**Taok2 – Serine/threonine-protein kinase TAO2 in Mus musculus**

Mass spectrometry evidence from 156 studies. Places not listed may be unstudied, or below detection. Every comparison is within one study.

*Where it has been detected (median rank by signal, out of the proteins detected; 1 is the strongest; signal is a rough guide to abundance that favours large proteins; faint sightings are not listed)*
• thalamus [rank 1900 of 8800 (1 study)]
• cortical neurons [rank 2100 of 5500 (6 studies, 1300 to 4000)]
• cerebral cortex [rank 2300 of 6500 (10 studies, middle half 2300 to 2600)]
• mini-oocytes [rank 2300 of 6000 (1 study)]
• embryo head [rank 2700 of 7400 (1 study)]
• brain [rank 2500 of 6000 (27 studies, middle half 2200 to 3500)]
• liver endothelial cells [rank 2100 of 4100 (1 study)]
• gonadal white adipocytes [rank 2900 of 7600 (1 study)]
• hippocampal neurons [rank 2800 of 7300 (2 studies, 2700 to 3000)]
• E0771 cells [rank 2800 of 6000 (1 study)]
• prefrontal cortex [rank 2700 of 5600 (4 studies, 2600 to 2900)]
• kidney [rank 3700 of 11000 (1 study)]
• liver sinusoidal endothelial cells [rank 3000 of 6500 (1 study)]
• MH22a cells [rank 2900 of 6300 (1 study)]
• NSC-34 cells [rank 2900 of 6300 (1 study)]
• glomerular endothelial cells [rank 2300 of 4000 (1 study)]
• cultured hippocampal neurons [rank 2500 of 4400 (1 study)]
• cortical neurons (Mus musculus with West Nile virus) [rank 2600 of 4800 (1 study)]
• hippocampus [rank 2700 of 5200 (23 studies, middle half 2400 to 2900)]
• primary neurons [rank 3700 of 9200 (1 study)]
• glomeruli [rank 3800 of 9700 (1 study)]
• full-grown oocytes [rank 2500 of 4200 (1 study)]
• bone marrow-derived macrophages [rank 3200 of 6500 (3 studies, 2700 to 4000)]
• retina [rank 3000 of 5800 (3 studies, 2900 to 3200)]
• striatum [rank 3000 of 5700 (7 studies, 2200 to 3400)]
• N9 microglia [rank 3100 of 6300 (1 study)]
• brown adipose tissue [rank 2900 of 5300 (1 study)]
• bone marrow inflammatory monocytes [rank 3300 of 6700 (1 study)]
• NIH-3T3 cells [rank 3100 of 5700 (1 study)]
• bEnd.3 cells [rank 3000 of 5300 (2 studies, 2800 to 3300)]
• cerebellum [rank 3300 of 6300 (4 studies, 2400 to 3700)]
• hippocampal graft (Homo sapiens with Mus musculus) [rank 3700 of 7600 (1 study)]
• dentate gyrus [rank 2900 of 4700 (1 study)]
• pancreatic islets [rank 3900 of 8500 (2 studies, 3700 to 4100)]
• cortical astrocytes [rank 3600 of 6500 (1 study)]
• hypothalamus [rank 3800 of 7100 (3 studies, 3500 to 5000)]
• cortex [rank 2900 of 4200 (1 study)]
• B cells [rank 3900 of 7500 (1 study)]
• blood myeloid cells [rank 3500 of 6000 (1 study)]
• nucleus accumbens [rank 3400 of 5400 (1 study)]
• pluripotent stem cells [rank 3900 of 7000 (1 study)]
• thymus [rank 4200 of 8000 (1 study)]
• pancreatic epithelial cells [rank 3600 of 5400 (1 study)]
• testis [rank 4800 of 8900 (2 studies, 3900 to 5700)]
• mammary xenograft tumor (Homo sapiens with Mus musculus) [rank 4700 of 8100 (1 study)]
• thoracic aorta [rank 4600 of 7900 (1 study)]
• Th17 cells [rank 4100 of 6000 (1 study)]
• somites [rank 4600 of 7800 (1 study)]
• CD8+ T cells [rank 4400 of 7100 (3 studies, 4100 to 4700)]
• blood progenitor cells [rank 4800 of 8300 (1 study)]
• hepatoma cells [rank 5000 of 8600 (1 study)]
• CD4+ T cells [rank 4700 of 7500 (2 studies, 4200 to 5100)]
• kidney glomerulus [rank 5100 of 8800 (1 study)]
• B16-F10 cells [rank 4700 of 7400 (1 study)]
• posterior presomitic mesoderm [rank 4900 of 7800 (1 study)]
• lymph node T cells [rank 4700 of 7000 (1 study)]
• hematopoietic progenitor cells [rank 4600 of 6600 (1 study)]
• ML-1 cells [rank 4700 of 7000 (1 study)]
• anterior presomitic mesoderm [rank 5000 of 7800 (1 study)]
• Th2 cells [rank 4700 of 7100 (1 study)]
• embryonic fibroblasts [rank 5100 of 8200 (5 studies, 2600 to 5600)]
• fibroblasts [rank 5000 of 7900 (1 study)]
• lung [rank 5500 of 9100 (3 studies, 4100 to 6000)]
• forebrain [rank 5000 of 7600 (1 study)]
• IMG microglial cells [rank 5100 of 7700 (2 studies, 4800 to 5400)]

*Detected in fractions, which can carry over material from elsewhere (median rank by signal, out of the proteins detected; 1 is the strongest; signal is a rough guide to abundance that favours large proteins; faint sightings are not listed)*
• cerebral cortex, synaptoneurosomes [rank 1600 of 8600 (1 study)]
• hippocampus, synaptosomes [rank 1300 of 4800 (1 study)]
• striatum, synaptosomes [rank 2000 of 7800 (1 study)]

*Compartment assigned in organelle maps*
• plasma membrane (UniProt gives cytoplasmic vesicle membrane and cytoplasm) [E14TG2a cells]

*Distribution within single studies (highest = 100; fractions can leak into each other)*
• brain 100, kidney 49, liver 41

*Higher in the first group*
• Fa2h knockout vs wild type, at 13 months of age, in myelin purified from brains of mice: 1.6-fold (n=3)
• 32 °C vs 37 °C, both in 350 mOsm/l medium, in quiescent primary lung fibroblasts from mice, grown to confluence in culture: 1.4-fold (n=2)
• 4F mini-oocytes (day 21) vs in vivo fully grown oocytes, in oocyte-like cells (mini-oocytes) induced in culture from mouse embryonic stem cells vs fully grown oocytes collected from ovaries of mice: 1.7-fold (n=3)

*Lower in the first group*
• high-fat diet with ethanol in drinking water vs untreated, in peptidisc membrane protein library from liver of mice: 4.2-fold (n=3)
• postnatal day 5 vs day 2, in oocytes isolated from mouse ovaries: 53-fold (n=6)

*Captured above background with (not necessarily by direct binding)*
• PSD95 intrabody-TurboID vs control TurboID, AppNL-G-F mice, 1 month, in biotinylated proteins captured from hippocampal CA1 pyramidal neurons of mice: 2.6-fold (n=4)
• PSD95-TurboID in stratum oriens vs control TurboID, in biotinylated proteins captured from hippocampal CA1 of mice: 3.3-fold (n=4)
• PSD95-TurboID in stratum radiatum vs control TurboID, in biotinylated proteins captured from hippocampal CA1 of mice: 3.8-fold (n=4)
• poly(A:U) vs poly(U), in nucleic acid affinity pull-downs from lysates of mouse RAW 264.7 macrophages: quantified only in poly(A:U) (n=4)
• PSD-targeted TurboID vs no TurboID, in streptavidin pull-downs from somatosensory cortex of Tlx3-Cre mice (layer 5 IT neurons): quantified only in Tlx3 PSD (n=2)
• PSD-targeted TurboID vs cytoplasmic TurboID, in streptavidin pull-downs from somatosensory cortex of Tlx3-Cre mice (layer 5 IT neurons): quantified only in Tlx3 PSD (n=3)

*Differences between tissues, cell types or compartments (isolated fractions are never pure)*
• kidney vs brain, in Mus musculus: 2.1-fold lower (n=2)
• liver vs brain, in Mus musculus: 2.5-fold lower (n=2)
• lung vs liver, in Mus musculus membranes: quantified only in Liver untreated (n=3)
• mesangial cells vs endothelial cells, in Mus musculus: 2.5-fold lower (n=5)
• podocytes vs endothelial cells, in Mus musculus: 4-fold lower (n=5)
• TIS vs parental cell lysate, in Mus musculus T-cell blasts: 4-fold higher (n=3)
• exosomes vs parental cell lysate, in Mus musculus T-cell blasts: 6.5-fold higher (n=3)
• TIS vs parental cell lysate, in Mus musculus T-cell blasts: 9.5-fold higher (n=3)

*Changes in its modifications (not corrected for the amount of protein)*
• S480 phosphorylation (Q6ZQ29): TrkC D240A;D242A knock-in vs wild type, in cortex of 4-6 week-old mice: 1.4-fold higher (n=4)
• S480 phosphorylation (Q6ZQ29): day 3 vs day 1 after plating, Erk1 R84H, in mouse NIH3T3 cell clones stably expressing human Erk1: 6.5-fold lower (n=3)
• S500 phosphorylation (Q6ZQ29): pilocarpine-induced status epilepticus vs mock treatment, both 4 h after, diazepam given to both, in hippocampus of adult male C57BL/6N mice: 1.4-fold higher (n=4)
• S663 phosphorylation (Q6ZQ29): pilocarpine-induced status epilepticus vs mock treatment, both 4 h after, diazepam given to both, in hippocampus of adult male C57BL/6N mice: 1.8-fold higher (n=4)
• S663 phosphorylation (Q6ZQ29): 32 °C vs 37 °C, both in 350 mOsm/l medium, in quiescent primary lung fibroblasts from mice, grown to confluence in culture: 1.8-fold higher (n=2)
• S9 phosphorylation (Q6ZQ29): pilocarpine-induced status epilepticus vs mock treatment, both 4 h after, diazepam given to both, in hippocampus of adult male C57BL/6N mice: 1.3-fold lower (n=4)
• T475 phosphorylation (Q6ZQ29): TrkC D240A;D242A knock-in vs wild type, in cortex of 4-6 week-old mice: 1.6-fold higher (n=4)
• T611 phosphorylation (Q6ZQ29): TrkC D240A;D242A knock-in vs wild type, in cortex of 4-6 week-old mice: 1.4-fold higher (n=4)
• T611 phosphorylation (Q6ZQ29): high KCl (56 mM, 5 min) vs low KCl (5.6 mM, 5 min), in cultured hippocampal neurons from mouse embryos (DIV21): 2.1-fold lower (n=4)
• T611 phosphorylation (Q6ZQ29): pilocarpine-induced status epilepticus vs mock treatment, both 24 h after, diazepam given to both, in hippocampus of adult male C57BL/6N mice: 2.6-fold higher (n=4)